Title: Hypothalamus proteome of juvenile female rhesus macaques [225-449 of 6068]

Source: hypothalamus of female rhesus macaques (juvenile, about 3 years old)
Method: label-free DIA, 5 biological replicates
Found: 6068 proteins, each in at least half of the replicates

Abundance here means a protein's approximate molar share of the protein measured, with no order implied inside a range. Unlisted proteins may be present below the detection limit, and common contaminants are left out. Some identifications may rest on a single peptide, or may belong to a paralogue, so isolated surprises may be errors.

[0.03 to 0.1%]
A0A1D5Q285; Purine rich element binding protein A (A0A1D5Q2R6); A0A1D5Q4P4; A0A1D5QBY1; A0A1D5QFN7; A0A1D5QGY4; A0A1D5QKD3; A0A1D5QKU6; A0A1D5QTA7; A0A1D5R187; A0A1D5R3A7; A0A1D5R3V0; A0A1D5RED3; A0A1D5RI56; Acetyl-CoA acetyltransferase, mitochondrial (ACAT1).
Alpha-adducin (ADD1); Adenylate kinase isoenzyme 5 (AK5); aldehyde dehydrogenase (NAD(+)) (ALDH2); Amphiphysin (AMPH); AP-2 complex subunit alpha (AP2A1); AP complex subunit beta (AP2B1); AP-2 complex subunit mu (AP2M1); AP-2 complex subunit sigma (AP2S1); Aquaporin-4 (AQP4); Rho GDP-dissociation inhibitor 1 (ARHGDIA); Ankyrin repeat and SOCS box containing 6 (ASB6); ATP synthase subunit b (ATP5F1); ATP synthase F(0) complex subunit e, mitochondrial (ATP5I); Pentatricopeptide repeat-containing protein 1, mitochondrial (ATP5MF); V-type proton ATPase subunit a (ATP6V0A1).
GAT3 (B5AP88); Adipose specific 2 (C10orf116); CD59 glycoprotein (C14H11orf91); Cell adhesion molecule 2 (CADM2); Cell adhesion molecule 4 (CADM4); Calbindin (CALB1); Calretinin (CALB2); Cullin associated and neddylation dissociated 1 (CAND1); Carbonyl reductase (NADPH) (CBR1); T-complex protein 1 subunit gamma (CCT3); T-complex protein 1 subunit theta (CCT8); OX-2 membrane glycoprotein (CD200); ADP-ribosyl cyclase/cyclic ADP-ribose hydrolase 1 (CD38); Cell division control protein 42 homolog (CDC42); Cytosolic non-specific dipeptidase (CNDP1).
Cytochrome c oxidase subunit 6C (COX6C); Dihydrolipoyl dehydrogenase (DLD); Dihydrolipoyllysine-residue succinyltransferase component of 2-oxoglutarate dehydrogenase complex, mitochondrial (DLST); Dynamin-3 (DNM3); Dihydropyrimidinase-related protein 5 (DPYSL5); Dynein light chain (DYNLL1); dual-specificity kinase (DYRK4); ADP-ribosylhydrolase ARH3 (EGK_00555); Actin-depolymerizing factor (EGK_02692); Xaa-Pro aminopeptidase 3 (EGK_03076); Amino acid transporter heavy chain SLC3A2 (EGK_06090); Transitional endoplasmic reticulum ATPase (EGK_07584); Endophilin-A2 (EGK_09938); Ras and Rab interactor-like protein (EGK_10580); Synaptic vesicle membrane protein VAT-1-like protein-like protein (EGK_13027).
Protein KNP-I (EGK_13188); Brain-specific antigen PCP-4 (EGK_13229); Heterogeneous nuclear ribonucleoproteins A2/B1 (EGK_13841); Receptor-type tyrosine-protein phosphatase zeta (EGK_14078); Ankyrin-2 (EGK_16033); Microtubule associated protein 1A (EGK_17426); Thymosin beta-4 (EGK_21311); phosphopyruvate hydratase (ENO1); Erythrocyte membrane protein band 4.1 like 1 (EPB41L1); Band 4.1-like protein 3 (EPB41L3); Quinone oxidoreductase (ERICH3); Endoplasmic reticulum lectin (ERLEC1); Electron transfer flavoprotein subunit beta (ETFB); Ig-like domain-containing protein (F6RL33); F7BA07.
F7CWR5; F7DCY3; F7EGP4; F7F1P8; F7H1H7; F7HEQ3; G7N6T5; Guanine nucleotide-binding protein subunit gamma (GNG7); Glutathione S-transferase (GSTM5); Neuron-specific calcium-binding protein hippocalcin (HPCA); Hypoxanthine phosphoribosyltransferase (HPRT1); Heat shock 70 kDa protein 1A/1B (HSPA1B); Endoplasmic reticulum chaperone BIP (HSPA5); I0FIM4; I2CUK8.
I2CUW4; Cathepsin D (IFITM10); Katanin p60 ATPase-containing subunit A-like 2 (KATNAL2); Peptidyl-prolyl cis-trans isomerase (LOC100430373); Mal, T cell differentiation protein 2 (MAL2); Mitogen-activated protein kinase (MAPK3); Microtubule-associated protein RP/EB family member 3 (MAPRE3); Myelin associated oligodendrocyte basic protein (MOBP); Neurochondrin (NCDN); NADH dehydrogenase [ubiquinone] 1 alpha subcomplex subunit 13 (NDUFA13); NADH dehydrogenase [ubiquinone] 1 alpha subcomplex subunit 9, mitochondrial (NDUFA9); NADH-ubiquinone oxidoreductase 75 kDa subunit, mitochondrial (NDUFS1); NADH dehydrogenase [ubiquinone] flavoprotein 1, mitochondrial (NDUFV1); Nipsnap homolog 1 (NIPSNAP1); Aminopeptidase (NPEPPS).
Neuroplastin (NPTN); Neurogranin (NRGN); Paralemmin-1 (PALM); Poly(rC) binding protein 2 (PCBP2); Protein disulfide-isomerase (PDIA3); Phosphoglycerate kinase (PGK2); Phytanoyl-CoA 2-hydroxylase interacting protein like (PHYHIPL); Plectin (PLEC); Protein phosphatase 1 regulatory inhibitor subunit 2 (PPP1R2); Serine/threonine-protein phosphatase (PPP2CB); Protein phosphatase 2 scaffold subunit Aalpha (PPP2R1A); Vimentin (PRPH); Phosphoserine aminotransferase (PSAT1); Prostaglandin E synthase 3 (PTGES3); Alpha-1,4 glucan phosphorylase (PYGB).
Dihydropteridine reductase (QDPR); Ras-related protein Rab-13 (RAB13); small monomeric GTPase (RAB2A); Ras-related protein Rab-35 (RAB35); small monomeric GTPase (RAB6A); small monomeric GTPase (RAP1B); Radixin (RDX); Ras homolog family member A (RHOA); Rho-related GTP-binding protein RhoB (RHOB); Ubiquitin-ribosomal protein eS31 fusion protein (RPS27A); Reticulon (RTN1); Reticulon (RTN3); Protein RUFY3 isoform 2 (RUFY3); Protein S100 (S100B); Secretogranin-2 (SCG2).
Septin (SEPT8); Septin (SEPTIN5); Sidoreflexin (SFXN1); Tyrosine-protein phosphatase non-receptor type substrate 1 (SIRPA); Calcium-binding mitochondrial carrier protein Aralar1 (SLC25A12); ADP/ATP translocase (SLC25A6); Anion exchange protein (SLC4A4); Multifunctional fusion protein (SNAP25); Syntaxin-1A (STX1A); Synaptic vesicle glycoprotein 2A (SV2A); Synaptogyrin 1 (SYNGR1); Synaptogyrin (SYNGR3); Transgelin (TAGLN3); Magnesium-dependent phosphatase 1 (TINF2); Transketolase (TKT).
Tropomyosin alpha-3 chain isoform 4 (TPM3); Thioredoxin (TXN); Ubiquitin-like modifier-activating enzyme 1 (UBA1); CDGSH iron-sulfur domain-containing protein 1 (UBE2D1); Cytochrome b-c1 complex subunit 8 (UQCRQ); Synaptic vesicle membrane protein VAT-1 homolog (VAT1); Versican core protein (VCAN); Visinin-like protein 1 (VSNL1); WD repeat-containing protein 1 (WDR1).

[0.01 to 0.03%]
A0A1D5Q0T7; A0A1D5QEI2; A0A1D5QNS3; A0A1D5QV72; A0A1D5R0G7; A0A1D5RD96; Annexin (ANXA1); Apolipoprotein E (APOE); Calcium-transporting ATPase (ATP2B2); ATP synthase F1 subunit epsilon (ATP5E); ATPase H+ transporting V1 subunit E1 (ATP6V1E1); Bridging integrator 1 (BIN1); Cell adhesion molecule 3 (CADM3); Leukocyte surface antigen CD47 (CD47); Clathrin light chain (CLTA); CB1 cannabinoid receptor-interacting protein 1 (CNRIP1); Acyl-CoA-binding protein (DBI); Dynamin-1-like protein (DNM1L).
Mitochondrial 2-oxoglutarate/malate carrier protein (EGK_08060); Clathrin light chain (EGK_17166); Dihydropyrimidinase-related protein 4 (EGK_20188); Band 4.1-like protein 2 isoform a (EPB41L2); S-formylglutathione hydrolase (ESD); F6SP91; F6T9P0; F6YYC4; F7EZT6; F7G580; F7GMW9; Fatty acid binding protein 3 (FABP3); Lactoylglutathione lyase (GLO1); Histone H2B (H2BC10); H9Z708; Trifunctional enzyme subunit alpha, mitochondrial (HADHA); Heterogeneous nuclear ribonucleoprotein K (HNRNPK); Heat shock 70 kDa protein 12A (HSPA12A).
Heat shock protein beta-1 (HSPB1); Isocitrate dehydrogenase [NAD] subunit, mitochondrial (IDH3G); Neural cell adhesion molecule L1 (L1CAM); LIM and SH3 domain protein 1 (LASP1); Amine oxidase (MAOA); Mitogen-activated protein kinase (MAPK1); Protein NDRG4 (NDRG4); NADH dehydrogenase [ubiquinone] 1 alpha subcomplex subunit 10, mitochondrial (NDUFA10); NADH dehydrogenase [ubiquinone] 1 alpha subcomplex subunit 2 (NDUFA2); NADH dehydrogenase [ubiquinone] 1 beta subcomplex subunit 10 (NDUFB10); NADH dehydrogenase [ubiquinone] 1 subunit C2 (NDUFC2); Protein-arginine deiminase (PADI2); Platelet-activating factor acetylhydrolase IB subunit alpha1 (PAFAH1B3); Pterin-4-alpha-carbinolamine dehydratase (PCBD1); Poly(rC)-binding protein 1 (PCBP1); Period circadian regulator 1 (PER1); Phosphoglucomutase 1 (PGM1); D-3-phosphoglycerate dehydrogenase (PHGDH).
DNA-dependent protein kinase catalytic subunit (PRKDC); Serine/threonine-protein phosphatase 2A activator (PTPA); small monomeric GTPase (RAB11B); Reticulon (RTN4); Secernin-1 isoform a (SCRN1); Succinate dehydrogenase [ubiquinone] flavoprotein subunit, mitochondrial (SDHA); Septin (SEPTIN11); Mitochondrial glutamate carrier 1 (SLC25A22); Clathrin coat assembly protein AP180 (SNAP91); Stress-induced-phosphoprotein 1 (STIP1); Succinate--CoA ligase [ADP/GDP-forming] subunit alpha, mitochondrial (SUCLG1); Transaldolase (TALDO1).